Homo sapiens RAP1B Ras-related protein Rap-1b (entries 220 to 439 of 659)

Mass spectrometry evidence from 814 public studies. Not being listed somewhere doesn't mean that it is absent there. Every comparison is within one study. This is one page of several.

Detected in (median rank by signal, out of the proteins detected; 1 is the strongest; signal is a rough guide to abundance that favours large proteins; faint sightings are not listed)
  carotid artery [no. 190 of 280 (1 study)]
  induced pluripotent stem cells [no. 990 of 7700 (9 studies, middle half 940 to 1600)]
  BT12 cells [no. 550 of 2400 (1 study)]
  tumor pericytes [no. 840 of 5600 (1 study)]
  HEK293 cells [no. 950 of 7100 (20 studies, middle half 420 to 1500)]
  A375R cells [no. 860 of 5600 (1 study)]
  HFFF2 cells (Homo sapiens with Human betaherpesvirus 5) [no. 940 of 6800 (1 study)]
  A375 cells [no. 900 of 6200 (7 studies, 660 to 5400)]
  epithelium overlying fibroblastic foci [no. 580 of 2500 (1 study)]
  pluripotent stem cells [no. 870 of 5600 (1 study)]
  acute myeloid leukemia cells [no. 760 of 4300 (1 study)]
  endothelial cells [no. 600 of 2700 (2 studies, 260 to 940)]
  embryonic stem cells [no. 990 of 7200 (3 studies, 780 to 1600)]
  H1688 cells [no. 550 of 2200 (1 study)]
  medulla-derived Silk-Ovarioids [no. 280 of 580 (1 study)]
  THP-1 cells (Homo sapiens with Mycobacterium marinum) [no. 660 of 3100 (1 study)]
  C-28/I2 cells [no. 740 of 3800 (1 study)]
  pancreas [no. 880 of 5500 (2 studies, 680 to 1100)]
  medulloblastoma [no. 1100 of 7700 (2 studies, 130 to 2000)]
  D283 Med cells [no. 1200 of 9600 (1 study)]
  MCF7-TR cells [no. 670 of 3100 (1 study)]
  blood plasma [no. 280 of 560 (9 studies, middle half 230 to 330)]
  anterior lens capsule [no. 890 of 5500 (1 study)]
  pancreatic stellate cells [no. 790 of 4200 (1 study)]
  stratum corneum [no. 720 of 3500 (1 study)]
  sputum [no. 280 of 530 (1 study)]
  cortex-derived Silk-Ovarioids [no. 290 of 580 (1 study)]
  293T cells [no. 1100 of 7600 (1 study)]
  OPM-2 cells [no. 1100 of 8100 (1 study)]
  mammary gland [no. 380 of 950 (1 study)]
  HepG2 cells [no. 1000 of 7000 (14 studies, middle half 690 to 1600)]
  breast tumor [no. 880 of 4900 (3 studies, 380 to 2500)]
  293T cells (Homo sapiens with Severe acute respiratory syndrome coronavirus 2) [no. 1100 of 7600 (1 study)]
  dermis [no. 360 of 810 (1 study)]
  gingiva [no. 480 of 1400 (1 study)]
  breast milk [no. 280 of 460 (1 study)]
  HSC-6 cells [no. 730 of 3200 (1 study)]
  MDA-MB-231 cells [no. 940 of 5300 (22 studies, middle half 510 to 1500)]
  RT-112 cells [no. 660 of 2600 (1 study)]
  SW1710 cells [no. 660 of 2500 (1 study)]
  left ventricle myocardium [no. 700 of 2800 (1 study)]
  colorectal adenoma [no. 950 of 5200 (2 studies, 540 to 1400)]
  liver spheroids [no. 510 of 1500 (1 study)]
  HFFF-TERT fibroblasts (Homo sapiens with human cytomegalovirus) [no. 1000 of 5800 (1 study)]
  dentate gyrus [no. 930 of 4900 (1 study)]
  HPNE cells [no. 940 of 4900 (1 study)]
  SNU-423 cells [no. 1100 of 6600 (1 study)]
  PC-3 cells [no. 970 of 5200 (6 studies, 300 to 1200)]
  myotubes [no. 940 of 4800 (1 study)]
  frontal cortex [no. 850 of 3900 (4 studies, 410 to 1500)]
  HepaRG cells [no. 640 of 2200 (1 study)]
  VCaP cells [no. 1200 of 7100 (1 study)]
  MCF10A cells [no. 1100 of 6000 (8 studies, middle half 490 to 2000)]
  HCT116 cells [no. 1100 of 6700 (15 studies, middle half 880 to 2700)]
  B-ALL cells [no. 590 of 1800 (1 study)]
  lymph node [no. 620 of 2000 (1 study)]
  HaCaT cells (Homo sapiens with Human alphaherpesvirus 1) [no. 1100 of 5800 (1 study)]
  melanoma [no. 1100 of 6100 (2 studies, 600 to 1600)]
  placenta barrier model [no. 1200 of 7000 (1 study)]
  A2780 cells [no. 1200 of 7300 (3 studies, 360 to 1700)]
  blood [no. 430 of 950 (1 study)]
  small airway [no. 720 of 2600 (1 study)]
  retina [no. 900 of 4100 (2 studies, 380 to 1400)]
  RPE-1 cells [no. 520 of 1300 (3 studies, 300 to 870)]
  HCT-15 cells [no. 1000 of 5400 (1 study)]
  U2OS cells [no. 1100 of 5700 (6 studies, 770 to 2900)]
  HPAF-II cells [no. 1000 of 4900 (1 study)]
  iris [no. 760 of 2800 (1 study)]
  prostate tumor xenograft [no. 560 of 1500 (1 study)]
  MIA PaCa-2 cells [no. 1000 of 5100 (5 studies, 470 to 2000)]
  hTERT RPE-1 cells [no. 1300 of 7800 (2 studies, 1100 to 1500)]
  SK-MEL-28 cells [no. 1200 of 7000 (2 studies, 470 to 2000)]
  NCI-H660 cells [no. 1400 of 9500 (1 study)]
  wound fluid [no. 400 of 750 (1 study)]
  pancreatic tumor [no. 1300 of 8200 (2 studies, 280 to 2400)]
  SUIT-2.028 cells [no. 620 of 1700 (1 study)]
  prostate [no. 1000 of 4700 (2 studies, 400 to 1600)]
  OCI-AML3 cells [no. 980 of 4300 (1 study)]
  luminal progenitor cells [no. 1100 of 5800 (1 study)]
  CD4+ CAR-T cells [no. 1100 of 5100 (1 study)]
  Patu-T cells [no. 790 of 2800 (1 study)]
  brainstem organoids [no. 820 of 3000 (1 study)]
  myocardium [no. 1200 of 6000 (1 study)]
  esophagus [no. 960 of 4100 (2 studies, 910 to 1000)]
  trophoblast stem cells [no. 1000 of 4400 (1 study)]
  SH-SY5Y cells [no. 1300 of 7300 (12 studies, middle half 750 to 1700)]
  RD cells (Homo sapiens with Enterovirus A71) [no. 770 of 2600 (1 study)]
  SGBS preadipocytes [no. 780 of 2600 (1 study)]
  LNCaP-abl cells [no. 660 of 1900 (1 study)]
  MOLT-4 cells [no. 1100 of 5000 (1 study)]
  MRC-5 cells (Homo sapiens with Simian adenovirus Y25 with Severe acute respiratory syndrome coronavirus 2) [no. 1200 of 5900 (1 study)]
  MEL202 R625G-DEG cells [no. 1400 of 7900 (1 study)]
  Calu-3 cells (Homo sapiens with Severe acute respiratory syndrome coronavirus 2) [no. 1400 of 7400 (4 studies, 470 to 1500)]
  urine [no. 760 of 2300 (4 studies, 460 to 1000)]
  glioblastoma stem cells [no. 930 of 3400 (1 study)]
  kidney organoids [no. 950 of 3500 (1 study)]
  H441 cells [no. 1400 of 7600 (3 studies, 180 to 2500)]
  T47D cells [no. 1200 of 5700 (4 studies, 850 to 2000)]
  HEK293T cells (Homo sapiens with Human immunodeficiency virus 2) [no. 470 of 820 (1 study)]
  KCNR cells [no. 1500 of 8700 (1 study)]
  midbrain organoids [no. 1300 of 6300 (1 study)]
  carotid atherosclerotic plaque [no. 660 of 1600 (1 study)]
  umbilical vein endothelial cells [no. 1300 of 5900 (2 studies, 300 to 2200)]
  Hep3B2.1-7 cells [no. 1300 of 6600 (1 study)]
  Mast97 cells [no. 1600 of 8700 (1 study)]
  fibroblasts (Homo sapiens with Human betaherpesvirus 5) [no. 1400 of 6900 (1 study)]
  Capan-2 cells [no. 1200 of 4900 (1 study)]
  patient-derived tumoroids [no. 1400 of 6600 (1 study)]
  A549 cells (Homo sapiens with Simian adenovirus Y25 with Severe acute respiratory syndrome coronavirus 2) [no. 1300 of 6400 (1 study)]
  BPH1 cells [no. 660 of 1600 (1 study)]
  HGEK-16 gingival keratinocytes [no. 940 of 3100 (1 study)]
  iPSC-derived cortical neurons [no. 1300 of 5500 (2 studies, 750 to 1800)]
  Calu-3 cells [no. 1500 of 7400 (2 studies, 1400 to 1600)]
  SeAx cells [no. 1000 of 3500 (1 study)]
  skin fibroblasts [no. 1300 of 5700 (3 studies, 150 to 3800)]
  BE(2)-C cells [no. 1300 of 5400 (2 studies, 670 to 1900)]
  substantia nigra [no. 1200 of 5000 (2 studies, 550 to 1900)]
  1321N1 cells [no. 1800 of 11000 (1 study)]
  internal thoracic artery endothelial cells [no. 950 of 3000 (1 study)]
  iPSC-derived astrocytes [no. 1400 of 6800 (2 studies, 79 to 2800)]
  HK-2 cells [no. 1200 of 4600 (2 studies, 540 to 1800)]
  saliva [no. 570 of 1000 (2 studies, 550 to 590)]
  neural progenitor cells [no. 1400 of 6700 (2 studies, 1100 to 1800)]
  osteoblasts [no. 1500 of 7100 (1 study)]
  skeletal muscle [no. 860 of 2400 (7 studies, 550 to 1300)]
  HGEK-16 gingival keratinocytes (Homo sapiens with Aggregatibacter actinomycetemcomitans) [no. 1000 of 3300 (1 study)]
  HGEK-16 gingival keratinocytes (Homo sapiens with Aggregatibacter aphrophilus with Aggregatibacter actinomycetemcomitans) [no. 1000 of 3300 (1 study)]
  HFFF-TERT fibroblasts (Homo sapiens with Vaccinia virus) [no. 1500 of 6900 (2 studies, 1400 to 1600)]
  tubulointerstitium [no. 630 of 1300 (1 study)]
  oocytes [no. 780 of 1900 (1 study)]
  iPSC-derived cardioids [no. 1200 of 4600 (1 study)]
  epidermis [no. 520 of 820 (2 studies, 370 to 660)]
  BT-549 cells [no. 1500 of 7000 (3 studies, 1000 to 2700)]
  pancreatic duct-like organoids [no. 1300 of 5200 (2 studies, 690 to 1900)]
  BeWo b30 cells [no. 1200 of 4000 (1 study)]
  NCI-H929 cells [no. 1700 of 8500 (1 study)]
  head and neck squamous cell carcinoma tumor [no. 1700 of 9200 (1 study)]
  nasal mucosa [no. 1200 of 4000 (1 study)]
  synovial fibroblasts [no. 860 of 2200 (1 study)]
  HEK293T cells (Homo sapiens with Human immunodeficiency virus 1) [no. 560 of 890 (1 study)]
  chorionic villi [no. 520 of 770 (1 study)]
  HFFF-TERT fibroblasts [no. 1600 of 6900 (2 studies, 1500 to 1600)]
  glioblastoma [no. 1700 of 8300 (2 studies, 360 to 3100)]
  fibroblasts [no. 1600 of 7300 (3 studies, 140 to 3000)]
  HCCLM3 cells [no. 1400 of 5800 (1 study)]
  patient-derived glioblastoma cells [no. 1200 of 4100 (1 study)]
  Ramos cells [no. 1300 of 4500 (3 studies, 330 to 3100)]
  HGEK-16 gingival keratinocytes (Homo sapiens with Aggregatibacter aphrophilus) [no. 1100 of 3300 (1 study)]
  intestinal organoids [no. 660 of 1200 (2 studies, 380 to 940)]
  OCI-AML2 cells [no. 1300 of 4400 (1 study)]
  tear fluid [no. 1100 of 3000 (3 studies, 810 to 1500)]
  brain organoids (Homo sapiens with Oropouche virus) [no. 1400 of 5200 (1 study)]
  22Rv1 cells [no. 1400 of 4900 (5 studies, 610 to 2900)]
  SUM159PT cells [no. 1600 of 6400 (2 studies, 1300 to 1800)]
  uterine fluid [no. 970 of 2400 (1 study)]
  MDA-MB-231-LM2 cells [no. 1500 of 5600 (1 study)]
  Caco-2 cells (Homo sapiens with Severe acute respiratory syndrome coronavirus 2) [no. 1500 of 5200 (3 studies, 1300 to 2600)]
  SW620 cells [no. 1400 of 4500 (4 studies, 560 to 2100)]
  left ventricle [no. 1600 of 6100 (2 studies, 500 to 2600)]
  iPSC-derived midbrain progenitor cells [no. 1700 of 6700 (1 study)]
  iPS cells [no. 1300 of 3800 (4 studies, 730 to 1500)]
  MAST109 cells [no. 1900 of 8700 (1 study)]
  LUHMES cells [no. 1400 of 4700 (2 studies, 540 to 2300)]
  organotypic epidermis [no. 1700 of 6700 (1 study)]
  articular chondrocytes [no. 1800 of 7200 (1 study)]
  iPSC-derived astrocytes (Homo sapiens with JC polyomavirus) [no. 1800 of 7600 (1 study)]
  urothelial cells (Homo sapiens with BK polyomavirus) [no. 1800 of 7500 (1 study)]
  cultured breast cell line [no. 1800 of 6900 (1 study)]
  coronary artery endothelial cells [no. 1200 of 3100 (1 study)]
  Caki-1 cells [no. 1000 of 2200 (1 study)]
  urothelial cells [no. 1900 of 7500 (1 study)]
  pleura [no. 1600 of 5500 (1 study)]
  glioblastoma primary cells [no. 1200 of 3200 (1 study)]
  SNU-C5 cells (Homo sapiens with Escherichia coli) [no. 2100 of 9100 (1 study)]
  HMy2.C1R cells [no. 2000 of 7700 (1 study)]
  right atrial appendage [no. 1400 of 3900 (1 study)]
  cerebellum [no. 1400 of 3600 (2 studies, 530 to 2200)]
  H9 embryonic stem cells [no. 1500 of 4600 (1 study)]
  synovial membrane [no. 1900 of 7000 (1 study)]
  RPMI 8226 cells [no. 910 of 1600 (1 study)]
  SNU-C5 cells [no. 2100 of 8000 (1 study)]
  A673 cells [no. 1800 of 5900 (2 studies, 650 to 2900)]
  right atrium [no. 1700 of 5200 (2 studies, 1200 to 2200)]
  LNCaP cells [no. 1500 of 4000 (5 studies, 820 to 2600)]
  mesenchymal stem cells [no. 2000 of 7200 (2 studies, 680 to 3300)]
  spleen [no. 1400 of 3200 (1 study)]
  iPSC-derived podocytes [no. 1400 of 3400 (1 study)]
  cardiac organoids [no. 1400 of 3400 (1 study)]
  telencephalic organoids [no. 1900 of 5900 (1 study)]
  fibroblasts (Homo sapiens with human cytomegalovirus) [no. 2000 of 6600 (1 study)]
  SW480 and SW620 cells [no. 1500 of 3700 (1 study)]
  pericytes [no. 2000 of 6500 (1 study)]
  CD8+ CAR-T cells [no. 2000 of 6400 (1 study)]
  Huh7 cells (Homo sapiens with MERS coronavirus) [no. 2100 of 6900 (1 study)]
  cortical organoids [no. 1800 of 4800 (3 studies, 1600 to 1900)]
  aortic smooth muscle cells [no. 1800 of 5300 (1 study)]
  LS180 cells [no. 2600 of 11000 (1 study)]
  1BR3-hTERT cells [no. 2200 of 7400 (1 study)]
  Kasumi-1 cells [no. 1700 of 4300 (2 studies, 950 to 2400)]
  LM2 cells [no. 2200 of 7400 (1 study)]
  Caco-2 cells [no. 2100 of 6800 (3 studies, 1500 to 4400)]
  bone marrow mesenchymal stem cells [no. 1900 of 5500 (2 studies, 360 to 3500)]
  temporal cortex [no. 1800 of 4800 (2 studies, 1300 to 2400)]
  OMM2.3 cells [no. 1500 of 3300 (1 study)]
  iPSC-derived neuronal cells [no. 2300 of 7600 (1 study)]
  AC16 cells [no. 2200 of 6500 (2 studies, 320 to 4100)]
  pancreatic cancer cells [no. 2000 of 5100 (2 studies, 1400 to 2500)]
  renal proximal tubular epithelial cells [no. 2400 of 7500 (1 study)]
  cardiac microtissue [no. 1600 of 3300 (1 study)]
  MDA-MB-468 cells [no. 2300 of 6700 (3 studies, 1500 to 2500)]
  renal proximal tubular epithelial cells (Homo sapiens with BK polyomavirus) [no. 2400 of 7500 (1 study)]
  Huh7 cells (Homo sapiens with SARS coronavirus) [no. 2300 of 6500 (1 study)]
  pericytes (Homo sapiens with Severe acute respiratory syndrome coronavirus 2) [no. 2300 of 6500 (1 study)]
  neuroepithelial stem cells [no. 1600 of 3200 (1 study)]
  JJN-3 cells [no. 2700 of 8400 (1 study)]
  NCI-H292 cells [no. 1300 of 2000 (1 study)]
  NBL-S cells [no. 1800 of 3900 (1 study)]
  motor cortex [no. 1700 of 3000 (1 study)]
  left atrium [no. 2200 of 5300 (1 study)]
  NT2-D1 cells [no. 2100 of 4800 (1 study)]